**TMED8 – Protein TMED8, Homo sapiens (entries 1 to 180 of 360)**

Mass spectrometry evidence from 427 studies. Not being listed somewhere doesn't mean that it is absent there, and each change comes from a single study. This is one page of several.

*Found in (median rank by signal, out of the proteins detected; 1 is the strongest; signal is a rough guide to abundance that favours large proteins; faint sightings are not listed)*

• 2-cell embryo; rank 880 of 6100 (1 study)
• NCI-H660 cells; rank 1300 of 9500 (1 study)
• MUTZ-3 cells; rank 880 of 4200 (1 study)
• germinal vesicle oocytes; rank 1200 of 6000 (1 study)
• iPSC-derived dopaminergic neurons; rank 1500 of 8800 (1 study)
• blood platelets; rank 800 of 2600 (4 studies, 660 to 1300)
• colon cancer cells; rank 1300 of 6100 (1 study)
• platelets; rank 1000 of 3300 (6 studies, 920 to 1100)
• IMR-90 cells; rank 1800 of 7500 (1 study)
• pancreatic β-like cell spheroids; rank 1100 of 2400 (1 study)
• neurons; rank 1700 of 5800 (1 study)
• Ramos cells; rank 1900 of 6600 (3 studies, 1900 to 2200)
• SK-N-BE(2) cells; rank 2100 of 7600 (1 study)
• double-positive cells; rank 1900 of 5800 (1 study)
• NCI-H1975 cells; rank 2300 of 7900 (1 study)
• pancreatic neuroendocrine neoplasm; rank 2100 of 7000 (1 study)
• pancreatic islets; rank 1900 of 5200 (2 studies, 1600 to 2300)
• NCI-H2030 cells; rank 2000 of 5600 (2 studies, 1900 to 2000)
• oocytes; rank 1200 of 1900 (1 study)
• peripheral blood mononuclear cells; rank 2100 of 6100 (4 studies, 1900 to 2300)
• Hs 578T cells; rank 2000 of 5500 (1 study)
• chronic lymphocytic leukemia cells; rank 1800 of 3800 (3 studies, 1700 to 2000)
• Jurkat cells; rank 2300 of 6300 (16 studies, middle half 2000 to 2700)
• monocytes; rank 1800 of 3900 (1 study)
• T-ALL cells; rank 2600 of 7500 (1 study)
• brain organoids (Homo sapiens with Oropouche virus); rank 2200 of 5200 (1 study)
• iPSC-derived midbrain dopaminergic neurons; rank 2600 of 6800 (2 studies, 1900 to 3400)
• iPSC-derived cortical neurons; rank 2200 of 4600 (1 study)
• colorectal tumor; rank 3200 of 10000 (1 study)
• substantia nigra; rank 2300 of 5000 (2 studies, 2100 to 2500)
• GSC456 glioblastoma stem cells; rank 2700 of 7000 (1 study)
• pheochromocytoma cells; rank 2000 of 3600 (1 study)
• PANC-1 cells; rank 2900 of 7800 (3 studies, 2200 to 5600)
• HCT-15 cells; rank 2500 of 5900 (2 studies, 2300 to 2700)
• lung; rank 3100 of 8800 (3 studies, 3000 to 3800)
• iPSC-derived macrophages; rank 2800 of 7200 (2 studies, 2200 to 3500)
• HLE-B3 cells; rank 2300 of 4600 (1 study)
• SK-MEL-2 cells; rank 2700 of 6600 (1 study)
• MV4-11 cells; rank 2700 of 6300 (6 studies, 1600 to 3700)
• OPM-2 cells; rank 3100 of 8100 (1 study)
• prostate cancer organoids; rank 2900 of 7100 (1 study)
• BLM cells; rank 3100 of 7700 (1 study)
• mature monocyte-derived dendritic cells; rank 2100 of 3800 (1 study)
• DU145 cells; rank 2700 of 6200 (2 studies, 2000 to 3500)
• PeTa cells; rank 2100 of 3700 (1 study)
• brainstem; rank 2200 of 4000 (1 study)
• H1299 cells; rank 3000 of 7300 (3 studies, 1800 to 3300)
• SNU-C5 cells (Homo sapiens with Escherichia coli); rank 3400 of 9100 (1 study)
• articular chondrocytes; rank 3100 of 7200 (1 study)
• telencephalic organoids; rank 2800 of 5900 (1 study)
• JJN-3 cells; rank 3300 of 8400 (1 study)
• CD34+ hematopoietic stem/progenitor cells; rank 3100 of 7000 (1 study)
• iPSC-derived neurons; rank 3200 of 7500 (4 studies, 1900 to 5000)
• stem cell-derived islets; rank 2600 of 4700 (1 study)
• MOLT-4 cells; rank 2900 of 6100 (1 study)
• MCF7 and T47D cells; rank 3200 of 7400 (1 study)
• SNU-C5 cells; rank 3400 of 8000 (1 study)
• induced neurons; rank 3300 of 7600 (3 studies, 2800 to 3900)
• neutrophils; rank 2700 of 5000 (1 study)
• RC-K8 cells; rank 3400 of 7800 (1 study)
• THP-1 cells; rank 3000 of 6100 (6 studies, 2100 to 3500)
• interventricular septum; rank 2800 of 5400 (1 study)
• T24 cells; rank 3400 of 7700 (2 studies, 2800 to 3900)
• monocyte-derived mature dendritic cells; rank 2400 of 3900 (1 study)
• middle temporal gyrus; rank 2200 of 3200 (1 study)
• 143B cells; rank 2600 of 4500 (1 study)
• AML cells; rank 3200 of 6600 (1 study)
• Merkel cell carcinoma xenograft tumor (Homo sapiens with Mus musculus); rank 4000 of 11000 (1 study)
• lymphoma cell lines; rank 3700 of 9100 (1 study)
• LNCaP cells; rank 3100 of 6400 (4 studies, 1700 to 3700)
• breast tumor; rank 3000 of 5800 (2 studies, 2400 to 3500)
• OECM-1 cells; rank 3200 of 6700 (1 study)
• mesenchymal stem cells; rank 3300 of 6900 (2 studies, 3200 to 3400)
• temporal lobe; rank 2400 of 3800 (1 study)
• osteosarcoma cells; rank 3300 of 7100 (1 study)
• COR-L24 cells; rank 3600 of 8500 (1 study)
• NCI-H929 cells; rank 3600 of 8500 (1 study)
• kidney tubulointerstitium; rank 3300 of 6800 (1 study)
• MEG-01 cells; rank 3400 of 7300 (2 studies, 3200 to 3600)
• cerebellum; rank 2400 of 3700 (1 study)
• kidney; rank 2700 of 4500 (1 study)
• pancreas; rank 3000 of 5500 (2 studies, 2900 to 3100)
• MOLM-13 cells; rank 3500 of 7600 (2 studies, 3400 to 3600)
• monocyte-derived mature dendritic cells (Homo sapiens with Human alphaherpesvirus 2); rank 2500 of 3800 (1 study)
• OCI-AML2 cells; rank 2900 of 5200 (2 studies, 2900 to 3000)
• leukemic stem/progenitor cells; rank 3600 of 7800 (1 study)
• MKL-1 cells (Homo sapiens with Merkel cell polyomavirus); rank 2500 of 3900 (1 study)
• blood neutrophils; rank 2700 of 4400 (4 studies, 2500 to 3000)
• temporal cortex; rank 2800 of 4800 (2 studies)
• prefrontal cortex; rank 3800 of 8500 (1 study)
• MFM223 and MDA-MB-231 cells; rank 3400 of 6900 (1 study)
• iPSC-derived retinal pigment epithelium; rank 3600 of 7600 (1 study)
• MM6 cells; rank 3200 of 5900 (1 study)
• MCF-7 cells; rank 3500 of 7200 (11 studies, middle half 2300 to 4600)
• neural progenitor cells; rank 3400 of 6700 (2 studies, 2700 to 4100)
• monocyte-derived macrophages; rank 3100 of 5800 (3 studies, 3000 to 3700)
• NCI-H292 cells; rank 3200 of 6000 (1 study)
• A431 cells; rank 3700 of 8000 (2 studies, 2800 to 4700)
• T47D cells; rank 3200 of 5900 (1 study)
• diffuse intrinsic pontine glioma cells; rank 2600 of 3800 (1 study)
• A549 cells; rank 3600 of 7500 (13 studies, middle half 3300 to 3900)
• intermediate monocytes; rank 2700 of 4100 (1 study)
• OCI-AML3 cells; rank 2800 of 4500 (2 studies, 1800 to 3800)
• prostate cancer cells; rank 3800 of 8400 (2 studies, 3300 to 4400)
• MM.1S cells; rank 3500 of 6800 (5 studies, 2600 to 5600)
• DAOY cells; rank 3200 of 5900 (2 studies, 2600 to 3800)
• MEL202 R625G-DEG cells; rank 3700 of 7900 (1 study)
• embryonic stem cells; rank 4000 of 9000 (3 studies, 3800 to 5000)
• LS180 cells; rank 4400 of 11000 (1 study)
• monocyte-derived mature dendritic cells (Homo sapiens with Human alphaherpesvirus 1); rank 2600 of 3900 (1 study)
• OCI-Ly1 cells; rank 3800 of 7900 (1 study)
• BT-549 cells; rank 3700 of 7500 (1 study)
• OE33 cells; rank 3200 of 5500 (1 study)
• mobilized peripheral blood CD34+ cells; rank 3900 of 8300 (1 study)
• adrenal gland; rank 3600 of 6900 (2 studies, 2200 to 5000)
• WM239A cells; rank 3700 of 7200 (1 study)
• cortical organoids; rank 3000 of 4900 (3 studies, 2900 to 3500)
• HMC3 cells; rank 3900 of 8100 (2 studies, 2200 to 5500)
• Ishikawa cells; rank 3600 of 6800 (1 study)
• pleura; rank 3200 of 5500 (1 study)
• T-REx-293 cells; rank 4100 of 8900 (1 study)
• JeKo-1 cells; rank 3200 of 5500 (1 study)
• WaGa cells (Homo sapiens with Merkel cell polyomavirus); rank 2800 of 4200 (1 study)
• K562 cells; rank 3600 of 7000 (14 studies, middle half 3100 to 4200)
• 22Rv1 cells; rank 3500 of 6300 (2 studies, 3100 to 3800)
• MAST109 cells; rank 4100 of 8700 (1 study)
• HEK293T cells; rank 3500 of 6400 (21 studies, middle half 2600 to 4100)
• midbrain organoids; rank 3500 of 6300 (1 study)
• LP-1 cells; rank 4000 of 8100 (1 study)
• osteoblasts; rank 3700 of 7100 (1 study)
• ME-1 cells; rank 3300 of 5800 (1 study)
• HUVEC; rank 4100 of 8500 (3 studies, 3900 to 4700)
• HEK293 Flp-In cells; rank 4000 of 8400 (1 study)
• glioma stem cells; rank 4100 of 8500 (2 studies, 3700 to 4400)
• KM12SM cells; rank 3600 of 6700 (1 study)
• HAP1 cells; rank 3900 of 7900 (4 studies, 3700 to 5100)
• AC16 cells (Homo sapiens with Severe acute respiratory syndrome coronavirus 2); rank 2900 of 4400 (1 study)
• iPSC-derived neuronal cells; rank 3900 of 7600 (1 study)
• brain; rank 3600 of 6300 (1 study)
• Mono-Mac-6 cells; rank 3500 of 6000 (1 study)
• PC-3 cells; rank 3900 of 7500 (5 studies, 1500 to 5200)
• A2780 cells; rank 3900 of 7600 (2 studies, 3600 to 4200)
• HEK293 cells; rank 3800 of 7100 (19 studies, middle half 3100 to 4500)
• KM12 cells; rank 3700 of 6700 (1 study)
• cerebral organoids; rank 3800 of 7200 (4 studies, 3200 to 4000)
• fibroblasts (Homo sapiens with human cytomegalovirus); rank 3700 of 6600 (1 study)
• PL-21 cells; rank 3500 of 5700 (1 study)
• SW480 cells; rank 4200 of 8500 (3 studies, 4200 to 4500)
• MDA-MB-231 cells; rank 3600 of 6300 (8 studies, middle half 3100 to 5000)
• TT cells; rank 4100 of 8100 (1 study)
• hippocampus; rank 3200 of 4700 (2 studies, 2700 to 3600)
• HEL92.1.7 cells; rank 3500 of 5800 (1 study)
• jejunal enteroids; rank 3800 of 6700 (1 study)
• ML-2 cells; rank 3500 of 5800 (1 study)
• cultured cancer cells; rank 4200 of 8300 (1 study)
• PSN1 cells; rank 4400 of 8900 (1 study)
• SK-MEL-147 cells; rank 4100 of 8000 (1 study)
• Mast97 cells; rank 4300 of 8700 (1 study)
• brain endothelial cells; rank 4300 of 8500 (1 study)
• tonsil; rank 3300 of 5000 (1 study)
• EGI-1 cells; rank 3600 of 5800 (1 study)
• cancer cell lines; rank 3900 of 6900 (2 studies, 3800 to 4100)
• iPSC-derived astrocytes (Homo sapiens with JC polyomavirus); rank 4100 of 7600 (1 study)
• soleus muscle; rank 3600 of 5800 (1 study)
• melanoma; rank 4000 of 7400 (2 studies, 3900 to 4200)
• aortic endothelial cells; rank 4400 of 8600 (1 study)
• SD-1 cells; rank 3600 of 5700 (1 study)
• SH-SY5Y cells; rank 4200 of 8000 (10 studies, middle half 4000 to 4400)
• LS174T cells; rank 3700 of 6000 (1 study)
• SUM159PT cells; rank 3900 of 6800 (2 studies, 3500 to 4300)
• GAMG cells; rank 4000 of 7000 (2 studies, 3300 to 4600)
• A375 cells; rank 4100 of 7400 (6 studies, 3300 to 5300)
• LPS141 cells; rank 3900 of 6600 (1 study)
• H460 cells; rank 3900 of 6500 (1 study)
• granulosa cells; rank 3600 of 5700 (1 study)
• U1 cells (Homo sapiens with Human immunodeficiency virus 1); rank 3800 of 6400 (1 study)
• LM2 cells; rank 4000 of 7100 (1 study)
• A549-ACE2 cells (Homo sapiens with Severe acute respiratory syndrome coronavirus 2); rank 3600 of 5700 (2 studies, 3400 to 3800)
• microglia; rank 4100 of 7200 (1 study)
• choroid plexus organoids; rank 3800 of 6300 (1 study)